# HA, Hemagglutinin, Influenza A virus

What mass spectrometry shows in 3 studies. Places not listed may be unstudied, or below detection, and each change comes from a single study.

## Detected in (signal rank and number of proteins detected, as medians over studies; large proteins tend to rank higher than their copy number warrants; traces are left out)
A549 cells (Homo sapiens with Influenza A virus) | no. 32 of 6800 (2 studies, 21 to 44)
iPSC-derived neurons (Homo sapiens with Influenza A virus) | no. 78 of 8200 (1 study)

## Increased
PR8 wild-type influenza A virus infection vs mock [human A549 cells]: 4400-fold (n=6)
PR8 virus with NS1 F103/M106 infection vs mock [human A549 cells]: 5600-fold (n=6)
influenza A virus infection (18 h) vs mock [human A549 cells]: 9.1-fold (n=3)
H1N1 (MOI 5, 48 h) vs mock infection [human iPSC-derived (KOLF2.1J) neurons differentiated for 21 days]: 180-fold (n=3)
H1N1 (MOI 0.1, 5 days) vs mock infection [human iPSC-derived (KOLF2.1J) neurons differentiated for 21 days]: 130-fold (n=3)
H1N1 (MOI 5, 5 days) vs mock infection [human iPSC-derived (KOLF2.1J) neurons differentiated for 21 days]: 690-fold (n=3)